**ATP5I, Homo sapiens**

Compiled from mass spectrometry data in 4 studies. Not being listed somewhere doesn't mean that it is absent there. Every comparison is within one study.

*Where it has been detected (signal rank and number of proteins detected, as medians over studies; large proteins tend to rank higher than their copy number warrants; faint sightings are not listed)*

- ReN-derived astrocytes	rank 670 of 2300 (1 study)
- brain microvascular endothelial cells	rank 1100 of 4400 (2 studies, 940 to 1300)

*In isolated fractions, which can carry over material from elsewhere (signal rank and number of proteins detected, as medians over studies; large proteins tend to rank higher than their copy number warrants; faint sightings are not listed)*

- brain microvascular endothelial cells, extracellular vesicles	rank 860 of 2900 (1 study)

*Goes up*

- pancreatic cells differentiated in vitro from human embryonic stem cell line HUES8; day 59 duct-like organoids vs day 13 pancreatic progenitors: 1.5-fold (n=3)